Arabidopsis thaliana Kinesin-like protein KIN-12D (KIN12D)

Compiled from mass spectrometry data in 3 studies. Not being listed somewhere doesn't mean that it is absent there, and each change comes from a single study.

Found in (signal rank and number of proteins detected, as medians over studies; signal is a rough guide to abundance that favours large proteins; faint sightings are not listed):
• embryo: rank 1300 of 1900 (1 study)
• whole plant: rank 5800 of 10000 (1 study)

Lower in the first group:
• ctu2 mutant vs wild type, in shoots of 15-day-old Arabidopsis thaliana seedlings: 1.9-fold (n=6)